Redox-sensing transcriptional repressor Rex (rex) in Staphylococcus aureus [Q2FWL6]

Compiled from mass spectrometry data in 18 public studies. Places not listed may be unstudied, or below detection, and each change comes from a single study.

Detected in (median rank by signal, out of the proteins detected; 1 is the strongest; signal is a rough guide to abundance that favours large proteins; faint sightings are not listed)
  cultured cells  no. 420 of 1400 (18 studies, middle half 350 to 500)

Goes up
  3.13 µM I16 vs DMSO, exponential phase — Staphylococcus aureus NCTC 8325 cultures in exponential growth phase — 1.6x (n=3)
  500 µM 2,2-dipyridyl (6 h) vs untreated — Staphylococcus aureus USA300 LAC wild-type cells grown in TSB — 1.5x (n=3)
  6 µM L15 (5 h) vs DMSO — Staphylococcus aureus USA300 Lac (JE2) cells — 1.9x (n=4)
  growth on bovine serum vs growth on BHI — Staphylococcus aureus JE2 (MRSA) cultures grown on agar — 2x (n=5)

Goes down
  6 h vs 3 h of growth — secreted proteins from Staphylococcus aureus USA300 LAC cultures grown in TSB — 2x (n=4)
  16 h vs 3 h of growth — secreted proteins from Staphylococcus aureus USA300 LAC cultures grown in TSB — 1.9x (n=4)

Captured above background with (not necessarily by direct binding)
  6 µM L15 probe vs DMSO — Staphylococcus aureus USA300 Lac (JE2) cells, UV-irradiated, biotin-clicked and streptavidin-enriched — 3x (n=4)